## fhuD – Iron(3+)-hydroxamate-binding protein FhuD, Bacillus subtilis [P37580]

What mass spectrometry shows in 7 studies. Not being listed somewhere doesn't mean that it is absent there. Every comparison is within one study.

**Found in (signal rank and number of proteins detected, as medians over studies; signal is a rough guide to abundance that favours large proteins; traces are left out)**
- pellicle biofilm	rank 500 of 2500 (1 study)
- cultured cells	rank 450 of 1700 (5 studies, 440 to 540)
- spores	rank 500 of 1300 (1 study)

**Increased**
- Bacillus subtilis cultures grown in LB medium at 37 °C | ymcA deletion vs wild type, before heat shock | 3.2-fold (n=3)
- Bacillus subtilis cultures grown in LB medium at 37 °C | ymcA deletion vs wild type, 60 min after shift to 54 °C | 2.1-fold (n=3)
- Bacillus subtilis 168 cells grown in LB | transition phase vs late exponential phase, wild type | 1.5-fold (n=4)
- Bacillus subtilis 168 cells grown in LB | transition phase vs late exponential phase, ymcA deletion | 1.5-fold (n=4)
- Bacillus subtilis 168 cells grown in LB | ymcA deletion vs wild type, late exponential phase | 2.4-fold (n=4)
- Bacillus subtilis 168 cells grown in LB | ymcA deletion vs (p)ppGpp0 parent, late exponential phase | 2.2-fold (n=4)
- pellicle biofilm of Bacillus subtilis NCIB 3610 | 20 h vs 8 h of biofilm growth | 9.5-fold (n=3)
- pellicle biofilm of Bacillus subtilis NCIB 3610 | 32 h vs 8 h of biofilm growth | 6.3-fold (n=3)

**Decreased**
- Bacillus subtilis PY79 cells with stop codons in rsbRA and rsbS and deletion of other stressosome components | 3% ethanol (60 min) vs untreated, in rsbRA/rsbS stop-codon strain | 1.6-fold (n=3)